Homo sapiens IL2RG – Cytokine receptor common subunit gamma [P31785]

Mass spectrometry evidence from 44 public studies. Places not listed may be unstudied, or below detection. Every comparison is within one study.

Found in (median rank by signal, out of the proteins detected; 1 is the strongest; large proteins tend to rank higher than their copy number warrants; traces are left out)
  Huh7 cells (Homo sapiens with Dengue virus) [#460 of 1800 (1 study)]
  Huh7 cells (Homo sapiens with Poliovirus) [#480 of 1800 (1 study)]
  Huh7 cells (Homo sapiens with Zika virus) [#600 of 1800 (1 study)]
  CD4+ CAR-T cells [#1200 of 5100 (1 study)]
  CD4+ T cells [#1600 of 7700 (2 studies, 910 to 2200)]
  CD8+ CAR-T cells [#1600 of 6400 (1 study)]
  MOLM-13 cells [#1400 of 3800 (1 study)]
  AMO-1 cells [#1800 of 5300 (1 study)]
  T cells [#1700 of 4400 (3 studies, 1700 to 1800)]
  HL-60 cells [#1700 of 2900 (2 studies, 840 to 2500)]
  MM.1S cells [#2500 of 6100 (2 studies, 2500 to 2600)]
  KARPAS-45 cells [#1900 of 3400 (1 study)]
  CD8+ T cells [#1900 of 2900 (1 study)]
  MOLT-16 cells [#2000 of 3400 (1 study)]
  lymphoma cell lines [#3900 of 9100 (1 study)]
  neutrophils [#2900 of 5000 (1 study)]
  CCRF-CEM cells [#2500 of 3600 (1 study)]
  KG-1a cells [#3300 of 6000 (1 study)]
  Jurkat cells [#3700 of 7100 (6 studies, 1800 to 5800)]
  LP-1 cells [#4000 of 8100 (1 study)]
  JJN-3 cells [#4400 of 8400 (1 study)]
  Ewing sarcoma cells [#4200 of 7300 (1 study)]
  U-937 cells [#3900 of 6100 (4 studies, 740 to 4800)]
  KG-1 cells [#3900 of 6000 (1 study)]
  U1 cells (Homo sapiens with Human immunodeficiency virus 1) [#4300 of 6400 (1 study)]
  OPM-2 cells [#4900 of 8100 (1 study)]
  T-ALL cells [#4900 of 7500 (1 study)]
  KBM-7 cells [#5200 of 7500 (1 study)]
  SW1463 cells [#5600 of 8600 (1 study)]
  OCI-Ly1 cells [#5500 of 7900 (1 study)]
  RC-K8 cells [#5400 of 7800 (1 study)]

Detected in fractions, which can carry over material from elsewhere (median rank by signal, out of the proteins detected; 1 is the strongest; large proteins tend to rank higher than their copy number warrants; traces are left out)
  CD14+ monocytes, cell surface [#110 of 500 (1 study)]
  BJAB cells, cell surface [#210 of 940 (1 study)]
  plasma cells, cell surface [#680 of 3500 (1 study)]
  L363 cells, cell surface [#650 of 3000 (1 study)]
  AMO-1 cells, cell surface [#940 of 3400 (1 study)]

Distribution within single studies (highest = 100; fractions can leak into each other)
  REH cells cell surface 100, SEM cells cell surface 77, EBV B lymphoblastoid cells cell surface 77, BEL-1 cells cell surface 66, down to RS4;11 cells cell surface 13
  COG-LL-317 cells 100, MOLT-16 cells 49, CCRF-CEM cells 41, KARPAS-45 cells 35, down to CCRF-HSB-2 cells 9
  Jurkat cells 100, CAL-33 cells 18, HEK293T cells 11

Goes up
  human Jurkat T cells; activation for 6 h vs unstimulated: 1.6-fold (n=3)
  human Jurkat T cells; activation for 18 h vs unstimulated: 2.3-fold (n=3)
  lysosomes isolated by Lyso-IP from human K562 CRISPRi cells (total lysosomal extract); MYLIP knockdown vs non-targeting control: 1.5-fold (n=3)
  lysosomes isolated by Lyso-IP from human K562 CRISPRi cells (total lysosomal extract); ATP6V1E1 knockdown vs non-targeting control: 3.6-fold (n=3)
  human OCI-Ly8 diffuse large B cell lymphoma cells; DOT1L inhibitor plus EZH2 inhibitor vs DMSO: 1.7-fold (n=4)
  human SU-DHL-6 diffuse large B cell lymphoma cells; DOT1L inhibitor plus EZH2 inhibitor vs DMSO: 1.6-fold (n=4)
  human SW1222 colorectal cancer cells; hypoxia vs normoxia, both at pH 6.4: 3.4-fold (n=3)
  human U1 promonocytic cells latently infected with HIV-1; prostratin vs untreated: 1.7-fold (n=3)

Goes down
  FACS-sorted erythroid cells from in vitro differentiation of human CD34+ hematopoietic stem and progenitor cells; late basophilic stage vs proerythroblast/early basophilic stage: 1.6-fold (n=4)
  FACS-sorted erythroid cells from in vitro differentiation of human CD34+ hematopoietic stem and progenitor cells; polychromatophilic stage vs late basophilic stage: quantified only in LBaso (n=4)
  in vitro stimulated primary human T cells; chronic vs acute stimulation at day 6: 2.6-fold (n=3)
  human U937 promonocytic cells; DON vs untreated: 1.4-fold (n=3)
  human U937 promonocytic cells; DON plus prostratin vs untreated: 1.4-fold (n=3)

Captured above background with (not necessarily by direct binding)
  streptavidin pull-downs of miniTurbo proximity labelling in human KBM7 cells; APH1A-miniTurbo pull-down vs GFP-miniTurbo, both DMSO: 6.2-fold (n=3)

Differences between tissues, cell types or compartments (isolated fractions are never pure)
  Homo sapiens CD4+ T cells; membrane/organelle fraction vs cytosol, resting cells: 3.1-fold higher (n=3)
  Homo sapiens cell surface; RS4;11 B-ALL cells vs EBV B lymphoblastoid cells: 5.8-fold lower (n=3)